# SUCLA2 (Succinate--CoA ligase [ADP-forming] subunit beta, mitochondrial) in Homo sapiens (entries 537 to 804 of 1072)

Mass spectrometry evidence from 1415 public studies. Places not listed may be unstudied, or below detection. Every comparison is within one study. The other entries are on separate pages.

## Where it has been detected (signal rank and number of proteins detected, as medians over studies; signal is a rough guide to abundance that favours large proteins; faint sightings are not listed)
MDA-MB-468 cells	#1600 of 6200 (4 studies, 880 to 2100)
iPSC-derived myoblasts	#1500 of 5700 (1 study)
endothelial colony forming cells	#1800 of 8300 (1 study)
appendix	#890 of 2000 (1 study)
kidney organoids	#1200 of 3800 (2 studies, 680 to 1800)
limbal epithelial stem cells	#1300 of 4100 (1 study)
UPMM2 cells	#1100 of 3000 (1 study)
lung	#1300 of 4000 (8 studies, middle half 1100 to 1300)
CD34+ bone marrow cells	#1300 of 4100 (1 study)
KM12 cells	#1500 of 5500 (2 studies, 260 to 2700)
UPMM3 cells	#1100 of 3200 (1 study)
brain endothelial cells	#1800 of 8500 (1 study)
lung endothelial cells	#1900 of 8500 (1 study)
VCaP cells	#1600 of 6300 (2 studies, 1200 to 2000)
iPS cells	#1200 of 3400 (5 studies, 990 to 2000)
Hs 578T cells	#1500 of 5600 (2 studies, 850 to 2200)
HCT116 cells	#1500 of 5600 (30 studies, middle half 1200 to 1700)
melanoma	#1700 of 7300 (3 studies, 1100 to 2500)
bone marrow	#1200 of 3800 (2 studies, 960 to 1500)
anterior lens capsule	#1500 of 5500 (1 study)
HFFF-TERT fibroblasts (Homo sapiens with human cytomegalovirus)	#1500 of 5800 (1 study)
blood outgrowth endothelial cells	#1800 of 8300 (1 study)
HEK293A cells	#1300 of 4400 (1 study)
Hep3B2.1-7 cells	#1600 of 6600 (1 study)
RS4;11 cells	#1500 of 5800 (1 study)
VM-Cub-1 cells	#990 of 2400 (1 study)
meibomian gland carcinoma cells	#1200 of 3800 (1 study)
SK-BR-3 cells	#1500 of 5600 (3 studies, 710 to 2600)
cholangiocytes	#1800 of 7500 (1 study)
conventional CD4+ T cells	#1100 of 3000 (1 study)
SCC-25 cells	#1200 of 3300 (1 study)
HT-1080 cells	#1500 of 5000 (5 studies, 950 to 2100)
LPS141 cells	#1700 of 6600 (1 study)
dermal microvascular endothelial cells	#1700 of 6700 (2 studies, 820 to 2500)
K562 cells	#1600 of 6100 (21 studies, middle half 1400 to 1900)
OV231 cells	#1700 of 7200 (1 study)
SK-N-SH cells (Homo sapiens with Severe acute respiratory syndrome coronavirus 2)	#1400 of 4600 (1 study)
RD cells	#1800 of 7700 (2 studies, 1000 to 2600)
MEG-01 cells	#1800 of 7300 (2 studies)
regulatory T cells	#1200 of 3100 (1 study)
WI-38 cells	#1000 of 2500 (1 study)
BLM cells	#1800 of 7700 (1 study)
HBEC3-KT cells	#1400 of 4600 (1 study)
OCI-AML5 cells	#1600 of 5900 (1 study)
intracellular in epithelial cells (Pseudomonas aeruginosa with Homo sapiens)	#1400 of 4200 (1 study)
T cells	#1300 of 3700 (7 studies, 960 to 1600)
kidney endothelial cells	#1900 of 8500 (1 study)
MDA-MB-231 cells	#1500 of 4800 (32 studies, middle half 1200 to 1800)
CCRF-CEM cells	#1300 of 3600 (1 study)
skin	#1300 of 3600 (8 studies, middle half 1100 to 1500)
NCI-H660 cells	#2100 of 9500 (1 study)
Capan-2 cells	#1000 of 2400 (3 studies, 540 to 1300)
bone marrow plasma cells	#1500 of 4900 (2 studies, 880 to 2100)
A673 cells	#1600 of 5900 (2 studies, 1600 to 1700)
HMy2.C1R cells	#1900 of 7700 (1 study)
HT-29 cells	#1800 of 7100 (6 studies, 800 to 2400)
1411H cells	#970 of 2100 (1 study)
bronchial epithelial cells (Homo sapiens with Severe acute respiratory syndrome-related coronavirus)	#1600 of 5400 (1 study)
meninges	#1100 of 2800 (2 studies, 590 to 1600)
HMC3 cells	#1900 of 8100 (2 studies, 1300 to 2500)
AC16 cells	#1700 of 6500 (2 studies, 1400 to 2100)
triple-negative breast cancer cells	#1000 of 2300 (1 study)
cortical plate	#1100 of 2600 (1 study)
LS1034 cells	#1900 of 7900 (1 study)
honeycomb cyst airway	#1300 of 3500 (1 study)
U-87 MG cells	#1500 of 5200 (4 studies, 1200 to 3200)
MelJuSo cells	#1500 of 5000 (2 studies, 1100 to 2000)
coronary artery endothelial cells	#1300 of 3900 (4 studies, 720 to 1600)
Ewing sarcoma cells	#1800 of 7300 (1 study)
UT-7 cells	#1700 of 5900 (1 study)
H4 neuroglioma cells	#1300 of 3500 (1 study)
HK-2 cells	#1500 of 4600 (2 studies)
BT-549 cells	#1700 of 5900 (4 studies, 820 to 3300)
NT2 cells	#1700 of 6100 (2 studies, 1200 to 2200)
JHOC-5 cells	#1800 of 6900 (2 studies, 1600 to 2000)
frontal lobe	#1200 of 3000 (1 study)
trophoblast stem cells	#1600 of 5200 (2 studies, 1300 to 1900)
fibroblastic foci	#1100 of 2700 (1 study)
SQ20B cells	#1200 of 3200 (1 study)
femoral artery	#1300 of 3600 (1 study)
ChiPS4 cells	#1400 of 3900 (1 study)
KGN cells	#1400 of 4100 (3 studies, 930 to 1600)
skull	#1400 of 4200 (2 studies, 860 to 2000)
epidermis	#1000 of 2300 (3 studies, 690 to 1500)
C-28/I2 cells	#1400 of 3800 (1 study)
epidermis of skin equivalent	#1300 of 3700 (1 study)
RT-112 cells	#1100 of 2600 (2 studies, 910 to 1300)
SNU-387 cells	#1800 of 6300 (2 studies, 1600 to 2000)
92-1 cells	#1200 of 2900 (1 study)
lung tumor	#1500 of 4700 (5 studies, 870 to 1800)
skeletal muscle myotubes	#1300 of 3400 (2 studies)
HD-MB03 cells	#1500 of 4300 (2 studies, 1100 to 1800)
OPM-2 cells	#2000 of 8100 (1 study)
CD8+ T cells	#1100 of 2600 (3 studies, 670 to 1300)
bronchial epithelial cells (Homo sapiens with Severe acute respiratory syndrome coronavirus 2)	#1600 of 5400 (1 study)
HPB-ALL cells	#1300 of 3200 (1 study)
BPH1 cells	#900 of 1600 (1 study)
UMRC-2 cells	#1100 of 2400 (1 study)
BT40 cells	#1500 of 4600 (1 study)
breast tumor	#1500 of 4400 (6 studies, 860 to 1800)
1321N1 cells	#2400 of 11000 (1 study)
NCI-H929 cells	#2100 of 8500 (1 study)
RPTEC/TERT1 cells	#1300 of 3300 (2 studies, 1200 to 1500)
thymus	#1300 of 3100 (1 study)
naive pluripotent stem cells	#1500 of 4300 (1 study)
bronchoalveolar lavage fluid	#1600 of 4600 (1 study)
SUIT-2 cells	#1100 of 2300 (2 studies)
HSB-2 cells	#1300 of 3300 (1 study)
HEL cells	#1700 of 5500 (1 study)
2102Ep cells	#1300 of 3200 (1 study)
H226 cells	#1300 of 3100 (1 study)
A549 cells (Homo sapiens with Influenza B virus)	#1700 of 5300 (1 study)
fibroblasts (Homo sapiens with Murine respirovirus)	#2000 of 7300 (1 study)
P12-ICHIKAWA cells	#1300 of 3300 (1 study)
ALL-SIL cells	#1300 of 3300 (1 study)
MOLT-16 cells	#1400 of 3400 (1 study)
HFF-1 cells (Homo sapiens with Monkeypox virus)	#1300 of 3000 (1 study)
Huh7 xenograft tumor (Homo sapiens with Mus musculus)	#1600 of 4400 (1 study)
SK-MEL-2 cells	#1900 of 6600 (1 study)
colon organoids	#1400 of 3300 (3 studies, 1300 to 1400)
UM-UC-3 cells	#1500 of 4100 (2 studies, 1200 to 1800)
intestinal organoid monolayers (Homo sapiens with microbial community)	#1900 of 6300 (1 study)
A-498 cells	#1700 of 5300 (2 studies, 1200 to 2300)
urine	#1100 of 2300 (1 study)
HUVEC-CS cells	#1800 of 5900 (1 study)
iPSC-derived midbrain progenitor cells	#1900 of 6700 (1 study)
H460 cells	#1600 of 4800 (2 studies, 1300 to 2000)
thrombus	#830 of 1200 (1 study)
umbilical cord blood	#1100 of 2200 (1 study)
carotid atherosclerotic plaque	#1300 of 3000 (2 studies, 960 to 1700)
OE33 cells	#1600 of 4600 (2 studies, 1300 to 2000)
foreskin fibroblasts	#1300 of 3000 (3 studies, 630 to 1800)
A549-ACE2 cells (Homo sapiens with Severe acute respiratory syndrome-related coronavirus)	#1800 of 5700 (1 study)
Flp-In 293 cells	#2100 of 7700 (1 study)
NCI-H2030 cells	#1800 of 5600 (2 studies, 1400 to 2300)
NCM460 cells	#890 of 1300 (1 study)
neuroblastoma cells	#1500 of 3800 (1 study)
U251 cells	#1800 of 5400 (3 studies, 1500 to 2000)
SUP-T1 cells	#1300 of 2700 (2 studies, 1100 to 1500)
NUGC cells	#1200 of 2200 (1 study)
hematopoietic stem cells	#1400 of 3500 (1 study)
CHLA-266 cells	#1300 of 2700 (1 study)
endothelial cells	#1600 of 4300 (1 study)
MM6 cells	#1900 of 5900 (1 study)
BxPC-3 cells	#1400 of 3400 (2 studies)
intervertebral disc (Homo sapiens with Mycobacterium tuberculosis)	#920 of 1400 (1 study)
NIH:OVCAR-3 cells	#1700 of 4900 (1 study)
H1944 cells	#1300 of 2700 (1 study)
cardiac fibroblasts	#1400 of 3200 (2 studies, 1300 to 1500)
H4 cells	#1800 of 5100 (1 study)
SK-N-BE(2)-C cells	#1700 of 4700 (1 study)
HMEC-1 cells	#1500 of 3300 (1 study)
colon cancer cells	#2000 of 6100 (1 study)
A549 cells (Homo sapiens with Severe acute respiratory syndrome coronavirus 2)	#1600 of 4100 (4 studies, 1100 to 1800)
prostate cancer organoids	#2100 of 7100 (1 study)
anus	#1300 of 2600 (1 study)
451Lu cells	#1600 of 4000 (1 study)
dermal lymphatic endothelial cells	#1800 of 4600 (1 study)
MDA-MB-415 cells	#1600 of 4000 (1 study)
PL45 cells	#1300 of 2500 (1 study)
amnion	#1200 of 2100 (1 study)
Burkitt lymphoma tumor	#1800 of 4900 (1 study)
OMM2.5 cells	#1500 of 3400 (1 study)
Mono-Mac-6 cells	#2000 of 6000 (1 study)
stem cell-derived islets	#1800 of 4700 (1 study)
articular chondrocytes	#2200 of 7200 (1 study)
cytotrophoblast progenitor cells	#1400 of 2900 (1 study)
BeWo b30 cells	#1700 of 4000 (1 study)
THP-1 cells (Homo sapiens with Mycobacterium marinum)	#1400 of 3100 (1 study)
SeAx cells	#1500 of 3500 (1 study)
hESC-derived organoids	#2200 of 7200 (1 study)
SK-HEP-1 cells	#1600 of 3600 (1 study)
U2OS cells	#2000 of 5400 (17 studies, middle half 1700 to 2200)
RPE1 cells	#1600 of 3800 (4 studies, 1200 to 1900)
HPAC cells	#1200 of 2000 (1 study)
MD55A3 cells	#2400 of 7700 (1 study)
pancreatic cancer cell lines	#1600 of 3500 (1 study)
diffuse intrinsic pontine glioma cells	#1600 of 3300 (1 study)
NCI-H838 cells	#1500 of 3100 (1 study)
pancreatic tumor stroma	#1200 of 1900 (1 study)
low-density neutrophils	#1500 of 3200 (1 study)
MM.1S cells	#2000 of 5600 (8 studies, middle half 1400 to 2300)
C1R cells	#1300 of 2200 (1 study)
mitral valve	#1500 of 3000 (1 study)
teratoma	#1600 of 3400 (1 study)
myospheres	#1400 of 2500 (1 study)
JSQ-3 cells	#1600 of 3300 (1 study)
monocytes	#1500 of 2900 (4 studies, 650 to 1600)
umbilical vein endothelial cells	#2100 of 5900 (3 studies, 1300 to 2600)
SCaBER cells	#2000 of 5400 (1 study)
lung microvascular endothelial cells	#1900 of 4600 (1 study)
H1688 cells	#1300 of 2200 (1 study)
NCH82 cells	#1400 of 2600 (1 study)
myoblasts	#1400 of 2700 (2 studies, 1000 to 1900)
coronary artery smooth muscle cells	#1700 of 3600 (2 studies, 1400 to 2000)
sonicate fluid	#1500 of 2700 (1 study)
NCI-H1975 cells	#2100 of 5500 (2 studies, 2000 to 2200)
sputum	#1400 of 2600 (1 study)
cultured adipocytes	#2200 of 6000 (1 study)
MKN cells	#1300 of 2200 (1 study)
monocyte-derived dendritic cells	#1300 of 2100 (1 study)
Expi293F cells	#1700 of 3400 (1 study)
ventricular zone	#1500 of 2600 (1 study)
SK-MEL-239 cells	#2000 of 4700 (1 study)
H441 cells	#2500 of 7600 (3 studies, 940 to 2800)
induced regulatory T cells	#1700 of 3500 (1 study)
OVSAHO cells	#2100 of 5000 (1 study)
seminal vesicle	#1300 of 1800 (1 study)
EA.hy926 cells	#2600 of 7900 (2 studies, 2200 to 3000)
tonsil	#1800 of 3600 (2 studies, 1200 to 2400)
activated CD4+ T cells	#1700 of 3400 (1 study)
blood neutrophils	#1900 of 3900 (8 studies, middle half 1500 to 2000)
A431/CCKBR cells	#1800 of 3500 (1 study)
RCC4 cells	#2400 of 6300 (1 study)
EBC-1 cells	#2500 of 7100 (1 study)
ES-2 cells	#2100 of 4800 (1 study)
ERα-CALUX cells	#2100 of 4700 (1 study)
HFE145 cells	#1500 of 2400 (1 study)
iPSC-derived cardiomyocyte differentiation culture	#2000 of 4400 (1 study)
PANC-1 and stellate cell co-culture	#1400 of 2000 (1 study)
IMR-32 cells	#1700 of 3200 (1 study)
alveolar type 2 epithelial cells	#1600 of 2600 (1 study)
Huh1 cells	#2400 of 5900 (2 studies, 2300 to 2500)
uterine fluid	#1600 of 2400 (1 study)
AC16 cells (Homo sapiens with Severe acute respiratory syndrome coronavirus 2)	#2100 of 4400 (1 study)
RERF-LC-KJ cells	#1800 of 3300 (1 study)
CFPAC-1 cells	#1500 of 2100 (1 study)
adipose-derived stem cells	#1800 of 3100 (1 study)
OV81.2 cells	#2700 of 7200 (1 study)
NCI-H1650 cells	#1900 of 3300 (1 study)
TIG-3 cells	#2700 of 6700 (1 study)
trigeminal ganglion	#1600 of 2300 (1 study)
telencephalic organoids	#2500 of 5900 (1 study)
urothelial tumoroids	#2000 of 3800 (1 study)
myoblasts (Homo sapiens with Zika virus)	#1900 of 3300 (1 study)
LN-229 cells	#1800 of 2900 (1 study)
imBMEP-A cells	#2000 of 3500 (1 study)
internal thoracic artery endothelial cells	#1800 of 3000 (1 study)
neutrophils	#1900 of 3100 (4 studies, 1400 to 2100)
LM2 cells	#2900 of 7400 (1 study)
blood	#2000 of 3400 (1 study)
HCT-15 cells	#2700 of 5900 (2 studies, 1300 to 4000)
HCCLM3 cells	#2700 of 5800 (1 study)
Caki-1 cells	#2100 of 3400 (1 study)
ABC-1 cells	#2100 of 3300 (1 study)
circulating osteoprogenitor cells	#1900 of 2900 (1 study)
OCI-AML3 cells	#2400 of 4300 (3 studies, 1800 to 2700)
bone marrow mesenchymal progenitor cells	#2200 of 3500 (1 study)
aortic smooth muscle cells	#2700 of 5300 (1 study)
oral squamous cell carcinoma	#2500 of 4600 (1 study)
ACHN cells	#2200 of 3400 (1 study)
NBL-S cells	#2400 of 3900 (1 study)
HK-2 cells (Homo sapiens with Severe acute respiratory syndrome coronavirus 2)	#2600 of 4300 (1 study)
HFF cells infected with parasites (Toxoplasma gondii with Homo sapiens)	#2500 of 4000 (1 study)
urothelial tumor cells	#2500 of 3700 (1 study)

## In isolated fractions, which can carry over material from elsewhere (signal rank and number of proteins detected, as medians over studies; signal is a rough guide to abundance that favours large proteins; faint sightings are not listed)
brain, sarkosyl-insoluble fraction	#29 of 2500 (1 study)
angular gyrus, sarkosyl-insoluble fraction	#140 of 7500 (1 study)
cerebral cortex, synaptoneurosomes	#120 of 5400 (1 study)
cerebral cortex, insoluble fraction	#60 of 1200 (1 study)
DOK cells, migrasomes	#87 of 2300 (1 study)
substantia nigra, synaptosomes	#65 of 1100 (1 study)
cerebral cortex, sarkosyl-insoluble fraction	#100 of 1800 (1 study)
brain white matter, myelin	#250 of 4600 (1 study)
PC-3 cells, membranes	#270 of 4600 (1 study)
angular gyrus, Sarkosyl-soluble fraction	#260 of 4000 (1 study)
skeletal muscle, mitochondria-enriched fraction	#140 of 1100 (1 study)
HEK293T cells, mitochondria	#240 of 2800 (3 studies, 240 to 330)
MCF7 cells, nucleus	#150 of 980 (1 study)